NP_001230725.1 (NADH dehydrogenase), Sus scrofa

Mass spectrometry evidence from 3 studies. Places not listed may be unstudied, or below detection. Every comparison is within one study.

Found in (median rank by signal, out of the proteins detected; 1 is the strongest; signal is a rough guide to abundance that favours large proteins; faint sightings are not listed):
heart [no. 230 of 1300 (2 studies, 200 to 250)]
muscle satellite cells [no. 490 of 2700 (1 study)]
biceps femoris muscle [no. 320 of 910 (1 study)]
skeletal muscle [no. 450 of 1800 (2 studies, 340 to 560)]
triceps brachii muscle [no. 390 of 950 (1 study)]
skeletal muscle (thigh) [no. 540 of 1700 (1 study)]
skeletal muscle (upper arm) [no. 580 of 1600 (1 study)]

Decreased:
DMD exon 52 deletion vs wild type, younger than 1 week — skeletal muscle of domestic pigs — 2-fold (n=4)